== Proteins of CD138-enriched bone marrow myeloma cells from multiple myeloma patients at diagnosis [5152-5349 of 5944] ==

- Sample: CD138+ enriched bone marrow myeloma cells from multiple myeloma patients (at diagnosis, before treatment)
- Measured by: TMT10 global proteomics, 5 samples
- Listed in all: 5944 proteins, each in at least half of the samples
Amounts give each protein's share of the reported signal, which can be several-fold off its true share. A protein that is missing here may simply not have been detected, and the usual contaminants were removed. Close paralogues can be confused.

- SDCBP (Syntenin-1) [O00560] — 15 ppm
- CENPH (Centromere protein H) [Q9H3R5] — 15 ppm
- GLT8D1 (Glycosyltransferase 8 domain-containing protein 1) [Q68CQ7] — 15 ppm
- PAIP2B (Polyadenylate-binding protein-interacting protein 2B) [Q9ULR5] — 15 ppm
- TRIM41 (E3 ubiquitin-protein ligase TRIM41) [Q8WV44] — 15 ppm
- METTL5 (rRNA N(6)-adenosine-methyltransferase METTL5) [Q9NRN9] — 15 ppm
- CFDP1 (Craniofacial development protein 1) [Q9UEE9] — 15 ppm
- VPS25 (Vacuolar protein-sorting-associated protein 25) [Q9BRG1] — 15 ppm
- HIRA (Protein HIRA) [P54198] — 15 ppm
- CDC26 (Anaphase-promoting complex subunit CDC26) [Q8NHZ8] — 15 ppm
- TAF1/TAF1L (Transcription initiation factor TFIID subunit 1) [P21675] — 15 ppm
- WDR48 (WD repeat-containing protein 48) [Q8TAF3] — 15 ppm
- ZMYM4 (Zinc finger MYM-type protein 4) [Q5VZL5] — 15 ppm
- PIBF1 (Progesterone-induced-blocking factor 1) [Q8WXW3] — 15 ppm
- UACA (Uveal autoantigen with coiled-coil domains and ankyrin repeats) [Q9BZF9] — 15 ppm
- GIGYF1 (GRB10-interacting GYF protein 1) [O75420] — 15 ppm
- PRMT9 (Protein arginine N-methyltransferase 9) [Q6P2P2] — 15 ppm
- AKAP10 (A-kinase anchor protein 10, mitochondrial) [O43572] — 15 ppm
- CIT (Citron Rho-interacting kinase) [O14578] — 15 ppm
- ACY3 (N-acyl-aromatic-L-amino acid amidohydrolase (carboxylate-forming)) [Q96HD9] — 15 ppm
- PTP4A2/PTP4A1 (Protein tyrosine phosphatase type IVA 2) [Q12974] — 15 ppm
- HPS5 (BLOC-2 complex member HPS5) [Q9UPZ3] — 15 ppm
- NR2C2 (Nuclear receptor subfamily 2 group C member 2) [P49116] — 15 ppm
- CTU2 (Cytoplasmic tRNA 2-thiolation protein 2) [Q2VPK5] — 15 ppm
- TCP11L1 (T-complex protein 11-like protein 1) [Q9NUJ3] — 15 ppm
- GNG2 (Guanine nucleotide-binding protein G(I)/G(S)/G(O) subunit gamma-2) [P59768] — 15 ppm
- MADD (MAP kinase-activating death domain protein) [Q8WXG6] — 15 ppm
- ZNF280D (Zinc finger protein 280D) [Q6N043] — 15 ppm
- APPL2 (DCC-interacting protein 13-beta) [Q8NEU8] — 15 ppm
- WWOX (WW domain-containing oxidoreductase) [Q9NZC7] — 15 ppm
- MBP (Myelin basic protein) [P02686] — 15 ppm
- SULT1A4/SULT1A3 (Sulfotransferase 1A4) [P0DMN0] — 15 ppm
- APOH (Beta-2-glycoprotein 1) [P02749] — 15 ppm
- GTF2H5 (General transcription factor IIH subunit 5) [Q6ZYL4] — 15 ppm
- SRXN1 (Sulfiredoxin-1) [Q9BYN0] — 15 ppm
- RANBP10 (Ran-binding protein 10) [Q6VN20] — 15 ppm
- UNC93B1 (Protein unc-93 homolog B1) [Q9H1C4] — 15 ppm
- RINL (Ras and Rab interactor-like protein) [Q6ZS11] — 15 ppm
- ESF1 (ESF1 homolog) [Q9H501] — 15 ppm
- WDR45 (WD repeat domain phosphoinositide-interacting protein 4) [Q9Y484] — 15 ppm
- CYBRD1 (Plasma membrane ascorbate-dependent reductase CYBRD1) [Q53TN4] — 15 ppm
- BTD (Biotinidase) [P43251] — 15 ppm
- RMND5A (E3 ubiquitin-protein transferase RMND5A) [Q9H871] — 15 ppm
- EMC7 (Endoplasmic reticulum membrane protein complex subunit 7) [Q9NPA0] — 15 ppm
- TBL1X (F-box-like/WD repeat-containing protein TBL1X) [O60907] — 15 ppm
- LYRM2 (LYR motif-containing protein 2) [Q9NU23] — 15 ppm
- VMA22 (Vacuolar ATPase assembly protein VMA22) [Q96NT0] — 15 ppm
- FHIP1B (FHF complex subunit HOOK-interacting protein 1B) [Q8N612] — 15 ppm
- ARHGAP26 (Rho GTPase-activating protein 26) [Q9UNA1] — 15 ppm
- TBC1D30 (TBC1 domain family member 30) [Q9Y2I9] — 14 ppm
- ORC1 (Origin recognition complex subunit 1) [Q13415] — 14 ppm
- LAIR1 (Leukocyte-associated immunoglobulin-like receptor 1) [Q6GTX8] — 14 ppm
- CERS2 (Ceramide synthase 2) [Q96G23] — 14 ppm
- SAP30 (Histone deacetylase complex subunit SAP30) [O75446] — 14 ppm
- KYNU (Kynureninase) [Q16719] — 14 ppm
- DDHD1 (Phospholipase DDHD1) [Q8NEL9] — 14 ppm
- GNPDA2 (Glucosamine-6-phosphate deaminase 2) [Q8TDQ7] — 14 ppm
- SFT2D3 (Vesicle transport protein SFT2C) [Q587I9] — 14 ppm
- LIN9 (Protein lin-9 homolog) [Q5TKA1] — 14 ppm
- MAP4K2 (Mitogen-activated protein kinase kinase kinase kinase 2) [Q12851] — 14 ppm
- PTCD1/ATP5MF (Pentatricopeptide repeat-containing protein 1, mitochondrial) [O75127] — 14 ppm
- KATNB1 (Katanin p80 WD40 repeat-containing subunit B1) [Q9BVA0] — 14 ppm
- CKAP2L (Cytoskeleton-associated protein 2-like) [Q8IYA6] — 14 ppm
- ZBTB20/ZBTB45 (Zinc finger and BTB domain-containing protein 20) [Q9HC78] — 14 ppm
- SERPING1 (Plasma protease C1 inhibitor) [P05155] — 14 ppm
- AKAP12 (A-kinase anchor protein 12) [Q02952] — 14 ppm
- PARL (Presenilin-associated rhomboid-like protein, mitochondrial) [Q9H300] — 14 ppm
- RNF2 (E3 ubiquitin-protein ligase RING2) [Q99496] — 14 ppm
- GLS [C9JIJ6] — 14 ppm
- MTMR9 (Myotubularin-related protein 9) [Q96QG7] — 14 ppm
- KIF21B (Kinesin-like protein KIF21B) [O75037] — 14 ppm
- NSMCE4A (Non-structural maintenance of chromosomes element 4 homolog A) [Q9NXX6] — 14 ppm
- CHCHD7 (Coiled-coil-helix-coiled-coil-helix domain-containing protein 7) [Q9BUK0] — 14 ppm
- CNOT4 (CCR4-NOT transcription complex subunit 4) [O95628] — 14 ppm
- MED23 (Mediator of RNA polymerase II transcription subunit 23) [Q9ULK4] — 14 ppm
- RNF25 (E3 ubiquitin-protein ligase RNF25) [Q96BH1] — 14 ppm
- MTFMT (Methionyl-tRNA formyltransferase, mitochondrial) [Q96DP5] — 14 ppm
- ANKMY2 (Ankyrin repeat and MYND domain-containing protein 2) [Q8IV38] — 14 ppm
- HDAC9 (Histone deacetylase 9) [Q9UKV0] — 14 ppm
- HSD17B7 (3-keto-steroid reductase/17-beta-hydroxysteroid dehydrogenase 7) [P56937] — 14 ppm
- MTG1 (Mitochondrial ribosome-associated GTPase 1) [Q9BT17] — 14 ppm
- LIX1L (LIX1-like protein) [Q8IVB5] — 14 ppm
- UBR3 (E3 ubiquitin-protein ligase UBR3) [Q6ZT12] — 14 ppm
- DDX59 (Probable ATP-dependent RNA helicase DDX59) [Q5T1V6] — 14 ppm
- HMGCR (3-hydroxy-3-methylglutaryl-coenzyme A reductase) [P04035] — 14 ppm
- FBXO3 (F-box only protein 3) [Q9UK99] — 14 ppm
- BACC1 (BPTF-associated chromatin complex component 1) [Q8IXM2] — 14 ppm
- SLC39A11 (Zinc transporter ZIP11) [Q8N1S5] — 14 ppm
- SLC1A3 (Excitatory amino acid transporter 1) [P43003] — 14 ppm
- LRSAM1 (E3 ubiquitin-protein ligase LRSAM1) [Q6UWE0] — 14 ppm
- ACOX3 (Peroxisomal acyl-coenzyme A oxidase 3) [O15254] — 14 ppm
- TCEAL4 (Transcription elongation factor A protein-like 4) [Q96EI5] — 14 ppm
- TSPYL5 (Testis-specific Y-encoded-like protein 5) [Q86VY4] — 14 ppm
- MTRR (Methionine synthase reductase) [Q9UBK8] — 14 ppm
- ZMYM3 (Zinc finger MYM-type protein 3) [Q14202] — 14 ppm
- PRXL2B (Prostamide/prostaglandin F synthase) [Q8TBF2] — 14 ppm
- TCHH (Trichohyalin) [Q07283] — 14 ppm
- TRAPPC10 (Trafficking protein particle complex subunit 10) [P48553] — 14 ppm
- CILK1 (Serine/threonine-protein kinase ICK) [Q9UPZ9] — 14 ppm
- MRPL52 (Large ribosomal subunit protein mL52) [Q86TS9] — 14 ppm
- PRXL2A (Peroxiredoxin-like 2A) [Q9BRX8] — 14 ppm
- GALNT4 (Polypeptide N-acetylgalactosaminyltransferase 4) [Q8N4A0] — 14 ppm
- TYMS (Thymidylate synthase) [P04818] — 14 ppm
- SENP7 (Sentrin-specific protease 7) [Q9BQF6] — 14 ppm
- FAM111A (Serine protease FAM111A) [Q96PZ2] — 14 ppm
- DHX35 (Probable ATP-dependent RNA helicase DHX35) [Q9H5Z1] — 14 ppm
- BET1L (BET1-like protein) [Q9NYM9] — 14 ppm
- MTFR1 (Mitochondrial fission regulator 1) [Q15390] — 14 ppm
- ARHGEF11 (Rho guanine nucleotide exchange factor 11) [O15085] — 14 ppm
- MROH1 (Maestro heat-like repeat-containing protein family member 1) [Q8NDA8] — 14 ppm
- TMOD1 (Tropomodulin-1) [P28289] — 14 ppm
- JAK3 (Tyrosine-protein kinase JAK3) [P52333] — 13 ppm
- ECSIT (Evolutionarily conserved signaling intermediate in Toll pathway, mitochondrial) [Q9BQ95] — 13 ppm
- GIMAP2 (GTPase IMAP family member 2) [Q9UG22] — 13 ppm
- MCRIP1 (Mapk-regulated corepressor-interacting protein 1) [C9JLW8] — 13 ppm
- PLA2G15 (Lysosomal phospholipase A and acyltransferase) [Q8NCC3] — 13 ppm
- KDM3A (Lysine-specific demethylase 3A) [Q9Y4C1] — 13 ppm
- EHBP1 (EH domain-binding protein 1) [Q8NDI1] — 13 ppm
- TTPAL (Alpha-tocopherol transfer protein-like) [Q9BTX7] — 13 ppm
- RBL2 (Retinoblastoma-like protein 2) [Q08999] — 13 ppm
- PGLYRP1 (Peptidoglycan recognition protein 1) [O75594] — 13 ppm
- FBXO28 (F-box only protein 28) [Q9NVF7] — 13 ppm
- GZMH/KLKB1 (Granzyme H) [P20718] — 13 ppm
- LLGL1 (Lethal(2) giant larvae protein homolog 1) [Q15334] — 13 ppm
- PTPN18 (Tyrosine-protein phosphatase non-receptor type 18) [Q99952] — 13 ppm
- COMMD10 (COMM domain-containing protein 10) [Q9Y6G5] — 13 ppm
- CDKN1A (Cyclin-dependent kinase inhibitor 1) [P38936] — 13 ppm
- PPP2R2D/PPP2R2B (Serine/threonine-protein phosphatase 2A 55 kDa regulatory subunit B delta isoform) [Q66LE6] — 13 ppm
- GIMAP7 (GTPase IMAP family member 7) [Q8NHV1] — 13 ppm
- MAFG/MAFK (Transcription factor MafG) [O15525] — 13 ppm
- EEF1AKMT2 (EEF1A lysine methyltransferase 2) [Q5JPI9] — 13 ppm
- HTRA2 (Serine protease HTRA2, mitochondrial) [O43464] — 13 ppm
- ELL2 (RNA polymerase II elongation factor ELL2) [O00472] — 13 ppm
- POLR3F (DNA-directed RNA polymerase III subunit RPC6) [Q9H1D9] — 13 ppm
- MACROH2A2 (Core histone macro-H2A.2) [Q9P0M6] — 13 ppm
- SLC25A36/SLC25A33 (Solute carrier family 25 member 36) [Q96CQ1] — 13 ppm
- WDR4 (tRNA (guanine-N(7)-)-methyltransferase non-catalytic subunit WDR4) [P57081] — 13 ppm
- UBE2R2 (Ubiquitin-conjugating enzyme E2 R2) [Q712K3] — 13 ppm
- ATP9B (Probable phospholipid-transporting ATPase IIB) [O43861] — 13 ppm
- TC2N (Tandem C2 domains nuclear protein) [Q8N9U0] — 13 ppm
- INPP1 (Inositol polyphosphate 1-phosphatase) [P49441] — 13 ppm
- ATP2B3 (Plasma membrane calcium-transporting ATPase 3) [Q16720] — 13 ppm
- PRMT7 (Protein arginine N-methyltransferase 7) [Q9NVM4] — 13 ppm
- AGO3 (Protein argonaute-3) [Q9H9G7] — 13 ppm
- DOCK5/DOCK1 (Dedicator of cytokinesis protein 5) [Q9H7D0] — 13 ppm
- CAPN15 (Calpain-15) [O75808] — 13 ppm
- RALA (Ras-related protein Ral-A) [P11233] — 13 ppm
- KIF1C (Kinesin-like protein KIF1C) [O43896] — 13 ppm
- CYP4F3/CYP4F2 (Cytochrome P450 4F3) [Q08477] — 13 ppm
- PAG1 (Phosphoprotein associated with glycosphingolipid-enriched microdomains 1) [Q9NWQ8] — 13 ppm
- SLC2A5 (Solute carrier family 2, facilitated glucose transporter member 5) [P22732] — 13 ppm
- SP110 (Sp110 nuclear body protein) [Q9HB58] — 13 ppm
- STARD7 (StAR-related lipid transfer protein 7, mitochondrial) [Q9NQZ5] — 13 ppm
- HMMR (Hyaluronan mediated motility receptor) [O75330] — 13 ppm
- SMAD3/SMAD9 (Mothers against decapentaplegic homolog 3) [P84022] — 13 ppm
- ANLN (Anillin) [Q9NQW6] — 13 ppm
- ZBTB8OS (Protein archease) [Q8IWT0] — 13 ppm
- ENTPD1 (Ectonucleoside triphosphate diphosphohydrolase 1) [P49961] — 13 ppm
- LGALS3BP (Galectin-3-binding protein) [Q08380] — 13 ppm
- CDH1 (Cadherin-1) [P12830] — 13 ppm
- TRIM22 (E3 ubiquitin-protein ligase TRIM22) [Q8IYM9] — 12 ppm
- OFD1 (Centriole and centriolar satellite protein OFD1) [O75665] — 12 ppm
- BLOC1S6 (Biogenesis of lysosome-related organelles complex 1 subunit 6) [Q9UL45] — 12 ppm
- LYRM1 (LYR motif-containing protein 1) [O43325] — 12 ppm
- PLCB3 (1-phosphatidylinositol 4,5-bisphosphate phosphodiesterase beta-3) [Q01970] — 12 ppm
- MAP4K3 (Mitogen-activated protein kinase kinase kinase kinase 3) [Q8IVH8] — 12 ppm
- ARHGAP21/ARHGAP23 (Rho GTPase-activating protein 21) [Q5T5U3] — 12 ppm
- NNMT (Nicotinamide N-methyltransferase) [P40261] — 12 ppm
- NCOA7 (Nuclear receptor coactivator 7) [Q8NI08] — 12 ppm
- MCL1 (Induced myeloid leukemia cell differentiation protein Mcl-1) [Q07820] — 12 ppm
- RRP36 (Ribosomal RNA processing protein 36 homolog) [Q96EU6] — 12 ppm
- MED15 (Mediator of RNA polymerase II transcription subunit 15) [Q96RN5] — 12 ppm
- EIF2AK1 (Eukaryotic translation initiation factor 2-alpha kinase 1) [Q9BQI3] — 12 ppm
- BICD1 (Protein bicaudal D homolog 1) [Q96G01] — 12 ppm
- TGFBRAP1 (Transforming growth factor-beta receptor-associated protein 1) [Q8WUH2] — 12 ppm
- PIK3CA (Phosphatidylinositol 4,5-bisphosphate 3-kinase catalytic subunit alpha isoform) [P42336] — 12 ppm
- SNTB2 (Beta-2-syntrophin) [Q13425] — 12 ppm
- VCF1 (Protein VCF1) [Q969W3] — 12 ppm
- TARS3 (Threonine--tRNA ligase 2, cytoplasmic) [A2RTX5] — 12 ppm
- PPRC1 (Peroxisome proliferator-activated receptor gamma coactivator-related protein 1) [Q5VV67] — 12 ppm
- LDHD (Probable D-lactate dehydrogenase, mitochondrial) [Q86WU2] — 12 ppm
- MKLN1 (Muskelin) [Q9UL63] — 12 ppm
- GNPTG (N-acetylglucosamine-1-phosphotransferase subunit gamma) [Q9UJJ9] — 12 ppm
- STX16 (Syntaxin-16) [O14662] — 12 ppm
- FCHSD1 (F-BAR and double SH3 domains protein 1) [Q86WN1] — 12 ppm
- OAS1 (2'-5'-oligoadenylate synthase 1) [P00973] — 12 ppm
- SPC25 (Kinetochore protein Spc25) [Q9HBM1] — 12 ppm
- OSBPL1A (Oxysterol-binding protein-related protein 1) [Q9BXW6] — 12 ppm
- SENP6 (Sentrin-specific protease 6) [Q9GZR1] — 12 ppm
- WWP2 (NEDD4-like E3 ubiquitin-protein ligase WWP2) [O00308] — 12 ppm
- IQSEC1 (IQ motif and SEC7 domain-containing protein 1) [Q6DN90] — 12 ppm
- ARF6 (ADP-ribosylation factor 6) [P62330] — 12 ppm
- FAM169A (Soluble lamin-associated protein of 75 kDa) [Q9Y6X4] — 12 ppm
- AHSG (Alpha-2-HS-glycoprotein) [P02765] — 12 ppm
- NMNAT1 (Nicotinamide/nicotinic acid mononucleotide adenylyltransferase 1) [Q9HAN9] — 12 ppm
- PCLO (Protein piccolo) [Q9Y6V0] — 12 ppm
- MICALL1 (MICAL-like protein 1) [Q8N3F8] — 12 ppm
- PRKACA/PRKACG (cAMP-dependent protein kinase catalytic subunit alpha) [P17612] — 12 ppm